## ATAD2B (ATPase family AAA domain-containing protein 2B), Homo sapiens

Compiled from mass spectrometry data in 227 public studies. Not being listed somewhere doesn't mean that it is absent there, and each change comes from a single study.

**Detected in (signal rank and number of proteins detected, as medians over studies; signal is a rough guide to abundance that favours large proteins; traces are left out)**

- HEK293T cells (Homo sapiens with Severe acute respiratory syndrome coronavirus 2); no. 120 of 5200 (1 study)
- OE33 cells; no. 120 of 3700 (1 study)
- QH cells; no. 730 of 3500 (1 study)
- NCI-H292 cells; no. 1300 of 6000 (1 study)
- iPSC-derived neuronal cells; no. 1500 of 7600 (1 study)
- iPSC-derived neural cells; no. 1700 of 8300 (1 study)
- D283 Med cells; no. 1900 of 9600 (1 study)
- NALM-6 cells; no. 1900 of 8100 (1 study)
- CD4+ CAR-T cells; no. 1600 of 5100 (1 study)
- blood neutrophils; no. 1600 of 4500 (2 studies, 250 to 2900)
- KBM-7 cells; no. 2000 of 7500 (1 study)
- macrophages; no. 1500 of 3900 (1 study)
- Flp-In T-REx 293 cells; no. 2400 of 8300 (1 study)
- iPSC-derived podocytes; no. 1500 of 3400 (1 study)
- colorectal cancer organoids; no. 2300 of 6400 (1 study)
- heart left ventricle; no. 1500 of 2500 (1 study)
- cardiac organoids; no. 2500 of 6600 (1 study)
- iPSC-derived midbrain progenitor cells; no. 2500 of 6700 (1 study)
- SEM cells; no. 2800 of 8100 (1 study)
- MV4-11 cells; no. 3000 of 8100 (2 studies, 2400 to 3500)
- cerebral organoids; no. 2700 of 6800 (3 studies, 2500 to 4500)
- NCI-H1568 cells; no. 2900 of 7200 (1 study)
- induced neurons; no. 3000 of 7600 (3 studies, 1500 to 3500)
- Jurkat cells; no. 3000 of 7100 (6 studies, 990 to 4100)
- OCI-Ly1 cells; no. 3200 of 7900 (1 study)
- HepG2 cells; no. 3200 of 8200 (7 studies, 2200 to 5800)
- CD34+ hematopoietic stem/progenitor cells; no. 3000 of 7000 (1 study)
- intermediate monocytes; no. 2300 of 4100 (1 study)
- embryonic stem cells; no. 3300 of 8000 (4 studies, 3100 to 3400)
- blastocyst; no. 2900 of 5800 (1 study)
- MCF7 cells; no. 3200 of 7300 (11 studies, middle half 2400 to 4700)
- kidney organoids; no. 2500 of 4200 (1 study)
- OCI-AML3 cells; no. 2500 of 4300 (1 study)
- TEX cells; no. 3200 of 6800 (1 study)
- HaCaT cells (Homo sapiens with Human alphaherpesvirus 1); no. 3300 of 6600 (1 study)
- embryoid bodies; no. 3500 of 7200 (1 study)
- germinal vesicle oocytes; no. 3200 of 6000 (1 study)
- BT-20 cells; no. 3700 of 8100 (1 study)
- 2-cell embryo; no. 3200 of 6100 (1 study)
- LP-1 cells; no. 3700 of 8100 (1 study)
- THP-1 cells; no. 2900 of 4800 (3 studies, 2600 to 4300)
- iPSC-derived cardiac cells; no. 3400 of 6800 (1 study)
- K562 cells; no. 3600 of 7300 (11 studies, middle half 3000 to 4000)
- OPM-2 cells; no. 3800 of 8100 (1 study)
- lymphoma cell lines; no. 4000 of 9100 (1 study)
- granulosa cells; no. 2900 of 4600 (1 study)
- SH-SY5Y cells; no. 3700 of 7500 (10 studies, middle half 3300 to 3800)
- BE(2)-C cells; no. 3700 of 7400 (1 study)
- RC-K8 cells; no. 3800 of 7800 (1 study)
- foreskin fibroblasts; no. 4100 of 9000 (1 study)
- SK-N-BE(2) cells; no. 3200 of 5600 (1 study)
- trophectoderm-like cells; no. 4000 of 8600 (1 study)
- MM.1S cells; no. 3700 of 7100 (2 studies, 3400 to 3900)
- HEK293T cells; no. 3700 of 7200 (18 studies, middle half 3200 to 4500)
- JJN-3 cells; no. 4100 of 8400 (1 study)
- COR-L24 cells; no. 4100 of 8500 (1 study)
- HAP1 cells; no. 3800 of 7400 (4 studies, 2500 to 5600)
- SK-N-BE(2) cells (Homo sapiens with Human alphaherpesvirus 3); no. 3300 of 5600 (1 study)
- neural progenitor cells; no. 3900 of 7500 (2 studies, 3300 to 4500)
- HaCaT cells; no. 4100 of 8100 (2 studies, 3300 to 4900)
- U2OS cells; no. 4100 of 8000 (3 studies, 1800 to 5300)
- U937 cells; no. 3600 of 6100 (4 studies, 2400 to 4000)
- MOLT-4 cells; no. 3600 of 6100 (1 study)
- 22Rv1 cells; no. 3600 of 6200 (2 studies, 3400 to 3800)
- Kasumi-1 cells; no. 3400 of 5200 (2 studies, 2700 to 4000)
- cultured breast cell line; no. 3900 of 6900 (1 study)
- T-ALL cells; no. 4000 of 7500 (1 study)
- brain organoids (Homo sapiens with Oropouche virus); no. 3400 of 5200 (1 study)
- pancreatic cancer cells; no. 3400 of 5100 (2 studies, 2500 to 4200)
- iPSC-derived neurons; no. 4100 of 7500 (4 studies, 2000 to 4800)
- HMy2.C1R cells; no. 4200 of 7700 (1 study)
- OCI-AML5 cells; no. 3600 of 5900 (1 study)
- peripheral blood leukemia cells; no. 3500 of 5500 (1 study)
- Flp-In 293 cells; no. 4200 of 7700 (1 study)
- MM6 cells; no. 3700 of 5900 (1 study)
- Mono-Mac-6 cells; no. 3700 of 6000 (1 study)
- A549 cells (Homo sapiens with Influenza A virus); no. 4500 of 8800 (2 studies, 3500 to 5500)
- iPSC-derived microglia; no. 3900 of 6500 (1 study)
- AML cells; no. 3700 of 5800 (2 studies, 3600 to 3800)
- RS4;11 cells; no. 3800 of 5800 (1 study)
- U1 cells (Homo sapiens with Human immunodeficiency virus 1); no. 4000 of 6400 (1 study)
- HEK293 cells; no. 4300 of 7500 (11 studies, middle half 3300 to 4500)
- lentoid bodies; no. 4600 of 8700 (1 study)
- HEL92.1.7 cells; no. 3800 of 5800 (1 study)
- ovarian clear cell carcinoma cells; no. 3900 of 6100 (1 study)
- K029A cells; no. 4000 of 6600 (1 study)
- peripheral blood mononuclear cells; no. 3800 of 5900 (1 study)
- T-REx-293 cells; no. 4700 of 8900 (1 study)
- EOL-1 cells; no. 3800 of 5900 (1 study)
- A2780 cells; no. 4400 of 7600 (2 studies, 3800 to 4900)
- A673 cells; no. 4000 of 6300 (1 study)
- ML-2 cells; no. 3900 of 5800 (1 study)
- MDA-MB-468 cells; no. 5300 of 11000 (1 study)
- NCI-H929 cells; no. 4700 of 8500 (1 study)
- MCF7 and T47D cells; no. 4400 of 7400 (1 study)
- leukemic stem/progenitor cells; no. 4500 of 7800 (1 study)
- THP-1 macrophages (Homo sapiens with Vaccinia virus); no. 4400 of 7200 (1 study)
- induced pluripotent stem cells; no. 4600 of 7800 (9 studies, middle half 4400 to 4900)
- THP-1 macrophages; no. 4400 of 7100 (1 study)
- double-positive cells; no. 4000 of 5800 (1 study)
- neurons; no. 4000 of 5800 (1 study)
- MIA PaCa-2 cells; no. 4700 of 7800 (2 studies, 4500 to 4900)
- cancer cell lines; no. 4500 of 7300 (1 study)
- OV231 cells; no. 4500 of 7200 (1 study)
- PANC-1 cells; no. 4900 of 8400 (1 study)
- KG-1 cells; no. 4200 of 6000 (1 study)
- Huh7 cells (Homo sapiens with MERS coronavirus); no. 4400 of 6900 (1 study)
- KYSE-270 cells; no. 4900 of 8300 (1 study)
- SK-MEL-28 cells; no. 5600 of 11000 (1 study)
- HEK293 Flp-In cells; no. 5000 of 8400 (1 study)
- Huh7 cells (Homo sapiens with SARS coronavirus); no. 4400 of 6500 (1 study)
- monocyte-derived macrophages; no. 4300 of 6300 (2 studies, 4100 to 4600)
- medulloblastoma; no. 4800 of 7700 (2 studies, 4600 to 5000)
- A549 cells; no. 5100 of 8600 (4 studies, 4300 to 5600)
- cervical squamous cell carcinoma cells; no. 4400 of 6300 (1 study)
- organotypic epidermis; no. 4500 of 6700 (1 study)
- TT cells; no. 5000 of 8100 (1 study)
- MEL202 R625G-DEG cells; no. 4900 of 7900 (1 study)
- LNCaP cells; no. 5200 of 8800 (1 study)
- medulloblastoma tumor; no. 5100 of 8300 (1 study)
- HCT116 cells; no. 5500 of 9600 (2 studies, 4000 to 7000)
- Merkel cell carcinoma xenograft tumor (Homo sapiens with Mus musculus); no. 5800 of 11000 (1 study)
- SW480 cells; no. 5000 of 7900 (1 study)
- MDA-MB-231 cells; no. 5500 of 9400 (1 study)
- MCF10A cells; no. 5200 of 8400 (2 studies, 4600 to 5900)
- mobilized peripheral blood CD34+ cells; no. 5200 of 8300 (1 study)
- N/TERT-1 keratinocytes; no. 4800 of 6900 (1 study)
- Huh7 cells (Homo sapiens with Severe acute respiratory syndrome coronavirus 2); no. 5100 of 7600 (1 study)
- Huh7 cells; no. 5100 of 7500 (6 studies, 360 to 6200)
- MAST109 cells; no. 5500 of 8700 (1 study)
- NCI-H660 cells; no. 5800 of 9500 (1 study)
- BT-549 cells; no. 5200 of 7500 (1 study)
- 293T cells; no. 5300 of 7600 (1 study)
- LS180 cells; no. 6300 of 11000 (1 study)
- SW620 cells; no. 5400 of 7900 (1 study)
- iPSC-derived macrophages; no. 5800 of 9100 (1 study)
- KCNR cells; no. 5900 of 8700 (1 study)
- 1321N1 cells; no. 6700 of 11000 (1 study)

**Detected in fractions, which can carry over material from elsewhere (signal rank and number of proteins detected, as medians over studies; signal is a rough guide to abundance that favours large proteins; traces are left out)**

- HEK293F cells, nucleus; no. 1200 of 5100 (1 study)

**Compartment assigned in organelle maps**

- nucleus; NCI-H1975 cells, NCI-H2009 cells, NCI-H727 cells, HEK293 cells, iNeurons
- nucleus, including nucleolus; HCC827 cells, MCF7 cells, NCI-H322 cells, U251 cells

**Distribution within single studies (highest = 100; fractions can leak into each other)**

- LCC2 cells 100, MCF7 cells 100, SK-BR-3 cells 80, HCC1187 cells 72, down to BT-549 cells 48
- MCF7 cells 100, HCC1419 cells 95, CAL-51 cells 68, MDA-MB-157 cells 57, down to HCC38 cells 41
- embryoid bodies 100, induced pluripotent stem cells 64, foreskin fibroblasts 15
- COR-L24 cells 100, TT cells 50, KYSE-270 cells 48, SU.86.86 cells 24
- induced pluripotent stem cells 100, iPSC-derived endothelial cells 16, HUVEC 7
- Jurkat cells 100, HEK293T cells 73, CAL-33 cells 41, SK-N-AS cells 38
- HEK293T cells 100, U2OS cells 54, HCT116 cells 37, RPE1 cells 35
- fractions of neural stem cells: nucleus 100, whole 15, cytosol 12

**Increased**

- primary B cells isolated from human peripheral blood and cultured | EBV infection (7 days) vs uninfected | 1.3x (n=3)
- primary B cells isolated from human peripheral blood and cultured | EBV infection (14 days) vs uninfected | 1.4x (n=3)
- embryoid bodies differentiated from human hi12 iPSCs vs human hi12 induced pluripotent stem cells | embryoid bodies vs iPSCs | 1.5x (n=3)
- FACS-sorted erythroid cells from in vitro differentiation of human CD34+ hematopoietic stem and progenitor cells | polychromatophilic stage vs late basophilic stage | 1.8x (n=4)
- human HEK293T cells | chronic heat stress 39 °C for 1 day vs 37 °C, wild type | 1.7x (n=3)
- human HEK293T cells | chronic heat stress 39 °C for 4 days vs 37 °C, wild type | 1.7x (n=3)
- human HEK293T cells | cPDS vs untreated | 2.1x (n=5)
- human HT-1080 fibrosarcoma cells | elesclomol with CuCl2 vs vehicle (DMSO) | 1.9x (n=3)
- human hiPSC-derived Ngn2-induced neurons vs human hiPSCs | Ngn2-induced neurons (18 days) vs hiPSCs | 2.9x (n=2)
- H9 human embryonic stem cells differentiating into induced neurons by NGN2 induction | day 8 vs day 0 of neuronal differentiation | 1.5x (n=2)
- H9 human embryonic stem cells differentiating into induced neurons by NGN2 induction | day 10 vs day 0 of neuronal differentiation | 1.5x (n=2)
- H9 human embryonic stem cells differentiating into induced neurons by NGN2 induction | day 12 vs day 0 of neuronal differentiation | 1.6x (n=2)
- human iPSC-derived cells carrying doxycycline-inducible NGN2, cultured feeder-free | day 7 of neuronal induction vs undifferentiated iPSCs | 2.4x (n=3)
- human iPSC-derived cells carrying doxycycline-inducible NGN2, cultured feeder-free | day 14 of neuronal induction vs undifferentiated iPSCs | 2.1x (n=3)
- human induced pluripotent stem cells 201B7 vs human dermal fibroblasts HDF1388 in culture | iPSC 201B7 vs parental dermal fibroblasts | quantified only in iPSC (n=3)
- human KOLF2.1J iPSCs differentiated into neurons in culture | day 3 of neuronal differentiation vs undifferentiated iPSCs | 2.6x (n=5)
- human KOLF2.1J iPSCs differentiated into neurons in culture | day 7 of neuronal differentiation vs undifferentiated iPSCs | 6.3x (n=5)
- human KOLF2.1J iPSCs differentiated into neurons in culture | day 10 of neuronal differentiation vs undifferentiated iPSCs | 3x (n=5)
- human KOLF2.1J iPSCs differentiated into neurons in culture | day 14 of neuronal differentiation vs undifferentiated iPSCs | 2.4x (n=5)
- human KOLF2.1J iPSCs differentiated into neurons in culture | day 21 of neuronal differentiation vs undifferentiated iPSCs | 1.9x (n=5)
- human NGN3-inducible iPSC-derived neurons (NGN3m line) differentiated in culture | day 3 vs day 0 of doxycycline-induced NGN3 differentiation | 2x (n=3)
- human NGN3-inducible iPSC-derived neurons (NGN3m line) differentiated in culture | day 5 vs day 0 of doxycycline-induced NGN3 differentiation | 12x (n=3)
- human NGN3-inducible iPSC-derived neurons (NGN3m line) differentiated in culture | day 5 vs day 3 of doxycycline-induced NGN3 differentiation | 5.7x (n=3)
- human iPSC-derived (KOLF2.1J) neurons differentiated for 21 days | HSV-1 (MOI 1, 5 days) vs mock infection | 1.7x (n=3)
- human Ff-I01 iPSCs differentiated into hepatocyte-like cells in 2D culture | day 7 of differentiation vs day 0 iPSCs | 1.4x (n=3)
- human K562 cells | 10-fold excess cysteine vs complete medium (24 h) | 1.8x (n=4)
- early-stage non-small cell lung cancer tumours | squamous cell carcinoma vs adenocarcinoma | 1.4x (n=32)
- early-stage non-small cell lung cancer tumours | large cell neuroendocrine carcinoma vs adenocarcinoma | 1.7x (n=10)
- human pluripotent stem cells differentiating into cerebral organoids | 8 days vs 0 min of differentiation | 1.5x (n=4)

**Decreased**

- human 22Rv1 prostate cancer cells | PeS-9 (4 µM, 48 h) vs DMSO vehicle | 1.8x (n=3)
- human A549 lung carcinoma cells | cisplatin vs dimethylformamide vehicle | 1.5x (n=5)
- human A673 Ewing sarcoma cells | 3D culture vs 2D adherent culture, control shGFP cells | 1.3x (n=3)
- goblet cells of human colon organoids grown in vitro vs stem cells of human colon organoids grown in vitro | goblet cells vs stem cells | 1.6x (n=3)
- cultured human cells | covalent PIN1 inhibitor CL41 vs DMSO | 1.4x (n=2)
- cultured human cells (FamC set) | Torin vs DMSO | 1.3x (n=4)
- human H9 embryonic stem cells grown on Matrigel after passage on mouse feeder fibroblasts | DAP5 shRNA knockdown vs non-targeting shRNA | 1.9x (n=4)
- FACS-sorted erythroid cells from in vitro differentiation of human CD34+ hematopoietic stem and progenitor cells | orthochromatic stage vs polychromatophilic stage | 1.9x (n=4)
- human HEK293 wild-type cells | hypoxia (1% O2, 1 week) vs normoxia (21% O2) | 2x (n=3)
- human HEK293T cells | cysteine-free medium vs complete medium (24 h) | 1.7x (n=4)
- human HEK293T cells | MG132 vs DMSO in complete medium | 1.8x (n=4)
- human HEK293T cells | MG132 vs DMSO in cysteine-free medium | 1.9x (n=4)
- human HEK293T cells | MLN4924 vs DMSO in cysteine-free medium | 1.5x (n=4)
- human iPSC-derived cardiomyocytes | day 60 vs day 5 of maturation, cTnC D65A mutant | quantified only in D65A day 5 (n=3)
- human iPSC-derived endothelial cells vs human induced pluripotent stem cells | iPSC-derived endothelial cells (day 21) vs undifferentiated iPSCs | 6.2x (n=3)
- human Ff-I01 iPSCs differentiated into hepatocyte-like cells in 2D culture | day 4 of differentiation vs day 0 iPSCs | 1.4x (n=2)
- human Ff-I01 iPSCs differentiated into hepatocyte-like cells in 2D culture | day 17 of differentiation vs day 0 iPSCs | 2.1x (n=2)
- human Ff-I01 iPSCs differentiated into hepatocyte-like cells in 2D culture | day 21 of differentiation vs day 0 iPSCs | 2.2x (n=3)
- human K029A melanoma cells | chronic BRAF-inhibitor resistant vs parental, both DMSO-treated | 1.3x (n=3)
- human K562 chronic myeloid leukemia cells and their imatinib-resistant derivative ImR | imatinib-resistant ImR vs parental K562, both drug-free | 1.3x (n=4)
- human MDA-MB-231 breast cancer cells | palbociclib (7 days) vs DMSO, in serum-containing medium | 1.3x (n=2)
- human MDA-MB-231 breast cancer cells | palbociclib (7 days) vs DMSO, serum-free medium for the last 24 h | 1.3x (n=3)
- human MM.1S multiple myeloma cells | E14 (1 µM, 18 h) vs DMSO | 1.6x (n=4)
- human PaTu-8988T pancreatic cancer cells | 5 uM brequinar (24 h) vs DMSO | 1.7x (n=3)
- human SH-SY5Y neuroblastoma cells | retinoic acid then retinoic acid plus TPA in 3% FBS for 6 days vs undifferentiated | 1.8x (n=3)
- human SW620 colorectal adenocarcinoma cells vs human SW480 colorectal adenocarcinoma cells | SW620 vs SW480 cells | 1.3x (n=3)

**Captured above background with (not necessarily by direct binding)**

- biotinylated DNA pull-downs from nuclear extracts of human glioblastoma stem cells | IQGAP3 promoter region 2 DNA pull-down vs control pull-down | 6.2x (n=2)
- APEX2 proximity-labelling streptavidin pull-downs from human HEK293 Flp-In T-REx cells | APEX2-ULK1 vs APEX2 alone, both with FIP200 siRNA | 2.4x (n=3)
- streptavidin pull-downs of biotinylated proteins from live human HEK293T cells expressing APEX2 constructs | APEX2-lamin A fusion vs free APEX2 | 2.1x (n=4)
- XO44 probe pull-downs from human MV4-11 cells | 1 µM XO44 probe vs no probe (DMSO only) | quantified only in Probe only (n=2)
- human NCI-H69 small cell lung cancer cells | EZH2 ProtA-TurboID vs IgG control, after DMSO | 3x (n=3)
- streptavidin pull-downs after antibody-targeted ProtA-Turbo biotinylation in human U937 cells | H3K9me3-targeted ProtA-Turbo vs IgG-targeted control | 3.1x (n=3)

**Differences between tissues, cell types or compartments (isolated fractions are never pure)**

- Homo sapiens CD4+ T cells | nucleus vs cytosol, resting cells | 5.1x higher (n=3)
- Homo sapiens HEK293F cells | nuclear fraction vs cytoplasmic fraction | quantified only in nucleus input (n=4)
- Homo sapiens | HUVECs vs iPSCs | 14x lower (n=3)
- Homo sapiens iPSC-derived cortical neurons | neurites vs somata, wild-type ZNF804A | 2.9x lower (n=5)
- human neural stem cells | nucleus vs whole cell input | 5.7x higher (n=4)
- human neural stem cells | nucleus vs cytosol | 8.3x higher (n=4)
- Homo sapiens | skull vs pelvis | 1.6x higher (n=15)
- Homo sapiens | skull vs vertebra | 1.6x higher (n=15)

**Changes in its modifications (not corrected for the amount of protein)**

- S1294 phosphorylation (Q9ULI0): human pancreatic ductal adenocarcinoma cells | copanlisib (24 h) vs vehicle control (24 h) | 3.4x lower (n=3)
- S1294 phosphorylation (Q9ULI0): human pancreatic ductal adenocarcinoma cells | copanlisib plus subasumstat (24 h) vs vehicle control (24 h) | 2.7x lower (n=3)
- S1321 phosphorylation (Q9ULI0): human pancreatic ductal adenocarcinoma cells | copanlisib (24 h) vs vehicle control (24 h) | 2.9x lower (n=3)
- S1321 phosphorylation (Q9ULI0): human pancreatic ductal adenocarcinoma cells | copanlisib plus subasumstat (24 h) vs vehicle control (24 h) | 4x lower (n=3)
- S1338 phosphorylation (Q9ULI0): human pancreatic ductal adenocarcinoma cells | copanlisib plus subasumstat (24 h) vs vehicle control (24 h) | 2.1x lower (n=3)
- S1338 phosphorylation (Q9ULI0): human pluripotent stem cells differentiating into cerebral organoids | 4 days vs 0 min of differentiation | 1.5x lower (n=4)
- S1338 phosphorylation (Q9ULI0): human pluripotent stem cells differentiating into cerebral organoids | 8 days vs 0 min of differentiation | 1.6x lower (n=4)
- S1347 phosphorylation (Q9ULI0): human Jurkat T cells | activation for 6 h vs unstimulated | 1.7x lower (n=3)
- S16 phosphorylation (Q9ULI0): human Jurkat T cells | activation for 6 h vs unstimulated | 2.1x higher (n=3)
- S318 phosphorylation (Q9ULI0): human NCI-H358 lung cancer cells | MRTX1257 (24 h) vs DMSO | 1.7x lower (n=4)
- S318 phosphorylation (Q9ULI0): human pancreatic ductal adenocarcinoma cells | copanlisib (24 h) vs vehicle control (24 h) | 2x lower (n=3)
- S318 phosphorylation (Q9ULI0): human pancreatic ductal adenocarcinoma cells | copanlisib plus subasumstat (24 h) vs vehicle control (24 h) | 2.1x lower (n=3)
- S81 phosphorylation (Q9ULI0): human OVCAR5 ovarian cancer cells | cisplatin for 24 h vs untreated, V5-CT45 cells | 1.9x lower (n=4)
- S81 phosphorylation (Q9ULI0): human pluripotent stem cells differentiating into cerebral organoids | 8 days vs 0 min of differentiation | 1.7x higher (n=4)
- S86 phosphorylation (Q9ULI0): human OVCAR5 ovarian cancer cells | cisplatin for 24 h vs untreated, V5-CT45 cells | 2.5x higher (n=4)
- S98 phosphorylation (Q9ULI0): human PANC-1 pancreatic carcinoma cells | vvDD-IL2 vaccinia virus infection vs mock | 1.4x lower (n=4)